Title: ELKS/RAB6-interacting/CAST family member 1 (ERC1) in Sus scrofa

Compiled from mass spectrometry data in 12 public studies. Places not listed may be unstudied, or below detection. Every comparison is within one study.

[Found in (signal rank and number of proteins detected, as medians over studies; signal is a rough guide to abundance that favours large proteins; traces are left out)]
* anterior pituitary cells	rank 1000 of 6400 (1 study)
* granulosa cells	rank 980 of 4300 (1 study)
* endometrium	rank 1300 of 5100 (1 study)
* left ventricle	rank 1300 of 5000 (1 study)
* right atrium	rank 1400 of 5200 (1 study)
* right ventricle	rank 1400 of 5000 (1 study)
* left atrium	rank 1500 of 5200 (1 study)
* cerebral cortex	rank 1500 of 4600 (1 study)
* pancreas	rank 2600 of 6000 (1 study)
* liver	rank 2600 of 5600 (1 study)
* pancreatic ductal organoids	rank 3100 of 8300 (1 study)
* lung	rank 2500 of 4600 (1 study)
* lung	rank 3100 of 6100 (1 study)
* longissimus dorsi muscle	rank 3000 of 5100 (1 study)
* pituitary gland	rank 3800 of 6400 (1 study)
* caudate nucleus	rank 3400 of 5100 (1 study)

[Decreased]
* 6 months vs 0 months old, large-body Lijiang pigs — longissimus dorsi muscle of large-body Lijiang pigs — 1.7-fold (n=3)